## PRKAG3 – 5'-AMP-activated protein kinase subunit gamma-3, Sus scrofa

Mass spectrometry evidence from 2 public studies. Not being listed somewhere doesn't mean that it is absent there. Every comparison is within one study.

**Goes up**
• 6 months vs 0 months old, large-body Lijiang pigs, in longissimus dorsi muscle of large-body Lijiang pigs: 8.4× (n=3)
• 6 months vs 0 months old, small-body Lijiang pigs, in longissimus dorsi muscle of small-body Lijiang pigs: 8.9× (n=3)

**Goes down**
• Duchenne muscular dystrophy model (DMD exon 52 deletion) vs wild type, in skeletal muscle (tibialis cranialis) of 3.5-month-old pigs: 1.9× (n=3)